# NDUFA10 (NADH dehydrogenase (ubiquinone) 1 alpha subcomplex, 10, 42kDa), Equus caballus

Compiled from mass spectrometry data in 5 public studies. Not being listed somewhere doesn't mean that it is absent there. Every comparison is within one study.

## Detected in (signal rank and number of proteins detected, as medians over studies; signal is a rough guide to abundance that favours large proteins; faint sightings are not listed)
- right ventricle: #130 of 4600 (1 study)
- left ventricle: #250 of 3600 (2 studies, 120 to 380)
- right atrium: #300 of 3900 (2 studies, 170 to 440)
- left atrium: #280 of 3100 (3 studies, 120 to 430)
- common digital extensor tendon: #1800 of 3800 (1 study)
- superficial digital flexor tendon: #1900 of 4600 (1 study)
- myofibroblasts: #1600 of 3200 (1 study)
- deep digital flexor tendon: #1900 of 3900 (1 study)